Title: erpA (Iron-sulfur cluster insertion protein ErpA) in Pseudomonas putida

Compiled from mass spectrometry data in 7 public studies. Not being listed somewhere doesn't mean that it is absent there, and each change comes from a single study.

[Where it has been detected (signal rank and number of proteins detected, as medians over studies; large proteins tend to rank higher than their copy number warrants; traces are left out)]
cultured cells [#1100 of 2600 (5 studies, 300 to 1600)]

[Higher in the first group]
isoprenol vs no isoprenol, in Pseudomonas putida KT2440 strain HGL0496 cultured in M9 glucose medium: 1.6× (n=3)
isoprenol vs no isoprenol, in Pseudomonas putida KT2440 strain HGL0500 cultured in M9 glucose medium: 1.5× (n=3)
isoprenol vs no isoprenol, in Pseudomonas putida KT2440 strain HGL0638 cultured in M9 glucose medium: 1.9× (n=3)

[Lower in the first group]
CRISPRi PP_0368+PP_0528+PP_0812 vs control strain, in Pseudomonas putida KT2440 CRISPRi strains engineered for isoprenol production: 2.4× (n=3)
CRISPRi PP_0368+PP_0812+PP_0813+PP_0815 vs control strain, in Pseudomonas putida KT2440 CRISPRi strains engineered for isoprenol production: 3.2× (n=3)
CRISPRi PP_0812+PP_0813 vs control strain, in Pseudomonas putida KT2440 CRISPRi strains engineered for isoprenol production: 2.1× (n=3)
0.5 uM PQQ vs DMSO, start-phase culture, in Pseudomonas putida KT2440 cells: 1.5× (n=4)